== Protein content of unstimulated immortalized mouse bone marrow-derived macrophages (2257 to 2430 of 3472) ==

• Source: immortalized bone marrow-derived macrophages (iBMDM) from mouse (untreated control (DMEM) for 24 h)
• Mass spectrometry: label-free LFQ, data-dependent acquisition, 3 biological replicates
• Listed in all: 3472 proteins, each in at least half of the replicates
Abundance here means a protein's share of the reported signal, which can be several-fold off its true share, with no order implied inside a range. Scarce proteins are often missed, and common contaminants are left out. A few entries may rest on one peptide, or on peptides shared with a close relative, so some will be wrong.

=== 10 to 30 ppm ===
• 1700009N14Rik GTP-binding nuclear protein Ran
• 2210010C04Rik RIKEN cDNA 2210010C04 gene
• Aatf Protein AATF
• Abr Active breakpoint cluster region-related protein
• Acsl5 Long-chain-fatty-acid--CoA ligase 5
• Actl6a Actin-like protein 6A
• Arid1a AT-rich interactive domain-containing protein 1A
• Asap1 Arf-GAP with SH3 domain, ANK repeat and PH domain-containing protein 1
• Asns Asparagine synthetase [glutamine-hydrolyzing]
• Bad Bcl2-associated agonist of cell death
• Bag1 BAG family molecular chaperone regulator 1
• Bag5 BAG family molecular chaperone regulator 5
• Bloc1s4 Biogenesis of lysosome-related organelles complex 1 subunit 4
• Bmp2k BMP-2-inducible protein kinase
• Brd2 Bromodomain-containing protein 2
• Ccar1 Cell division cycle and apoptosis regulator protein 1
• Ccdc25 Coiled-coil domain-containing protein 25
• Cd2bp2 CD2 antigen cytoplasmic tail-binding protein 2
• Cdc42se2 CDC42 small effector protein 2
• Cdk11b Cyclin-dependent kinase 11B
• Cdk2 Cyclin-dependent kinase 2
• Cep170 Centrosomal protein of 170 kDa
• Chaf1b Chromatin assembly factor 1 subunit B
• Chlsn Cholesin
• Ciao1 Probable cytosolic iron-sulfur protein assembly protein CIAO1
• Ciao2a Cytosolic iron-sulfur assembly component 2A
• Coa5 Cytochrome c oxidase assembly factor 5
• Cpsf4 Cleavage and polyadenylation specificity factor subunit 4
• Creb1 Cyclic AMP-responsive element-binding protein 1
• Cstf1 Cleavage stimulation factor subunit 1
• Cttnbp2nl CTTNBP2 N-terminal-like protein
• Cyb5r3 NADH-cytochrome b5 reductase 3
• Ddrgk1 DDRGK domain-containing protein 1
• Ddx47 Probable ATP-dependent RNA helicase DDX47
• Dhrs7 Dehydrogenase/reductase SDR family member 7
• Diaph1 Protein diaphanous homolog 1
• Dnpep Aspartyl aminopeptidase
• Eci2 Enoyl-CoA delta isomerase 2
• Eif1b Eukaryotic translation initiation factor 1b
• Eif4ebp1 Eukaryotic translation initiation factor 4E-binding protein 1
• Eri1 3'-5' exoribonuclease 1
• Exoc1 Exocyst complex component 1
• Exosc1 Exosome complex component CSL4
• Fam241a Uncharacterized protein FAM241A
• Fip1l1 Pre-mRNA 3'-end-processing factor FIP1
• Gins4 DNA replication complex GINS protein SLD5
• Gnaq Guanine nucleotide-binding protein G(q) subunit alpha
• Golga3 Golgin subfamily A member 3
• Golga5 Golgin subfamily A member 5
• Grk5 G protein-coupled receptor kinase 5
• Grwd1 Glutamate-rich WD repeat-containing protein 1
• Gtpbp4 GTP-binding protein 4
• H2-Q4 Histocompatibility 2, Q region locus 4
• Hip1 Huntingtin-interacting protein 1
• Hirip3 HIRA-interacting protein 3
• Iars1 Isoleucine--tRNA ligase, cytoplasmic
• Ilf2 Interleukin enhancer-binding factor 2
• Iqgap2 Ras GTPase-activating-like protein IQGAP2
• Kri1 Protein KRI1 homolog
• Lman1 Protein ERGIC-53
• Maged1 Melanoma-associated antigen D1
• Map2k2 Dual specificity mitogen-activated protein kinase kinase 2
• Mccc2 Methylcrotonoyl-CoA carboxylase beta chain, mitochondrial
• Mcrip1 Mapk-regulated corepressor-interacting protein 1
• Memo1 Protein MEMO1
• Mettl27 Methyltransferase-like 27
• Mmut Methylmalonyl-CoA mutase, mitochondrial
• Mpi Mannose-6-phosphate isomerase
• Mrpl13 Large ribosomal subunit protein uL13m
• Mrpl19 Large ribosomal subunit protein bL19m
• Mrpl28 Large ribosomal subunit protein bL28m
• Mrpl47 Large ribosomal subunit protein uL29m
• Mrpl57 Large ribosomal subunit protein mL63
• Mrpl58 Large ribosomal subunit protein mL62
• Mrps31 Small ribosomal subunit protein mS31
• Mrps7 Small ribosomal subunit protein uS7m
• Msrb2 Methionine-R-sulfoxide reductase B2, mitochondrial
• Mtarc2 Mitochondrial amidoxime reducing component 2
• Mtfr1l Mitochondrial fission regulator 1-like
• Mtmr6 Phosphatidylinositol-3,5-bisphosphate 3-phosphatase MTMR6
• Mtss1 Protein MTSS 1
• Mvb12a Multivesicular body subunit 12A
• Myo18a Unconventional myosin-XVIIIa
• Naga Alpha-N-acetylgalactosaminidase
• Ncbp2 Nuclear cap-binding protein subunit 2
• Nde1 Nuclear distribution protein nudE homolog 1
• Nek7 Serine/threonine-protein kinase Nek7
• Nelfe Negative elongation factor E
• Nfam1 NFAT activation molecule 1
• Nhp2 H/ACA ribonucleoprotein complex subunit 2
• Nit1 Deaminated glutathione amidase
• Nkiras2 NF-kappa-B inhibitor-interacting Ras-like protein 2
• Noc3l Nucleolar complex protein 3 homolog
• Nosip Nitric oxide synthase-interacting protein
• Nufip2 FMR1-interacting protein NUFIP2
• Nxf1 Nuclear RNA export factor 1
• Pdcd2 Programmed cell death protein 2
• Pdlim2 PDZ and LIM domain protein 2
• Pdxdc1 Pyridoxal-dependent decarboxylase domain-containing protein 1
• Phactr4 Phosphatase and actin regulator 4
• Pikfyve 1-phosphatidylinositol 3-phosphate 5-kinase
• Pip5k1c Phosphatidylinositol 4-phosphate 5-kinase type-1 gamma
• Plekhm1 Pleckstrin homology domain-containing family M member 1
• Plin2 Perilipin-2
• Pnp2 Purine nucleoside phosphorylase
• Polr1g DNA-directed RNA polymerase I subunit RPA34
• Polr2a DNA-directed RNA polymerase II subunit RPB1
• Pomp Proteasome maturation protein
• Pon3 Serum paraoxonase/lactonase 3
• Pou2f1 POU domain, class 2, transcription factor 1
• Ppat Amidophosphoribosyltransferase
• Ppil3 Peptidyl-prolyl cis-trans isomerase-like 3
• Ppp1cc Serine/threonine-protein phosphatase PP1-gamma catalytic subunit
• Ppp4r1 Serine/threonine-protein phosphatase 4 regulatory subunit 1
• Ppp6r1 Serine/threonine-protein phosphatase 6 regulatory subunit 1
• Prpf40a Pre-mRNA-processing factor 40 homolog A
• Psmb2 Proteasome subunit beta type-2
• Psmb3 Proteasome subunit beta type-3
• Psmf1 Proteasome inhibitor PI31 subunit
• Ptgr2 Prostaglandin reductase 2
• Ptpn1 Tyrosine-protein phosphatase non-receptor type 1
• Ptpn11 Tyrosine-protein phosphatase non-receptor type 11
• Ptpn7 Tyrosine-protein phosphatase non-receptor type 7
• Pttg1ip Pituitary tumor-transforming gene 1 protein-interacting protein
• Q8WUR0 Protein C19orf12 homolog
• Rab39a Ras-related protein Rab-39A
• Rab5b Ras-related protein Rab-5B
• Rala Ras-related protein Ral-A
• Rbm10 RNA-binding protein 10
• Rexo4 RNA exonuclease 4
• Rfc3 Replication factor C subunit 3
• Rfc4 Replication factor C subunit 4
• Rhot1 Mitochondrial Rho GTPase 1
• Rilpl2 RILP-like protein 2
• Rock2 Rho-associated protein kinase 2
• Rrp15 RRP15-like protein
• RtcA RNA 3'-terminal phosphate cyclase
• Rtf1 RNA polymerase-associated protein RTF1 homolog
• Sbno1 Protein strawberry notch homolog 1
• Scaf11 SR-related CTD-associated factor 11
• Sh3bp1 SH3 domain-binding protein 1
• Skic8 Superkiller complex protein 8
• Slc25a1 Tricarboxylate transport protein, mitochondrial
• Slc25a13 Electrogenic aspartate/glutamate antiporter SLC25A13, mitochondrial
• Smarca4 SWI/SNF-related matrix-associated actin-dependent regulator of chromatin subfamily A member 4
• Sms Spermine synthase
• Snapin SNARE-associated protein Snapin
• Snrnp200 U5 small nuclear ribonucleoprotein 200 kDa helicase
• Stat6 Signal transducer and transcription activator 6
• Steap3 Metalloreductase STEAP3
• Sting1 Stimulator of interferon genes protein
• Supt6h Transcription elongation factor SPT6
• Sympk Symplekin
• Tbcd Tubulin-specific chaperone D
• Tgfb1 Transforming growth factor beta-1 proprotein
• Themis Protein THEMIS
• Thumpd3 tRNA (guanine(6)-N(2))-methyltransferase THUMP3
• Timm44 Mitochondrial import inner membrane translocase subunit TIM44
• Tm9sf2 Transmembrane 9 superfamily member 2
• Tnfrsf1b Tumor necrosis factor receptor superfamily member 1B
• Tnip1 TNFAIP3-interacting protein 1
• Trafd1 TRAF-type zinc finger domain-containing protein 1
• Tsen2 tRNA-splicing endonuclease subunit Sen2
• Tsen34 tRNA-splicing endonuclease subunit Sen34
• Tubg2 Tubulin gamma-2 chain
• U2surp U2 snRNP-associated SURP motif-containing protein
• Ube2k Ubiquitin-conjugating enzyme E2 K
• Usp10 Ubiquitin carboxyl-terminal hydrolase 10
• Utp14a U3 small nucleolar RNA-associated protein 14 homolog A
• Vps37c Vacuolar protein sorting-associated protein 37C
• Vps50 Syndetin
• Wtap Pre-mRNA-splicing regulator WTAP
• Ythdc1 YTH domain-containing protein 1
• Zc3h13 Zinc finger CCCH domain-containing protein 13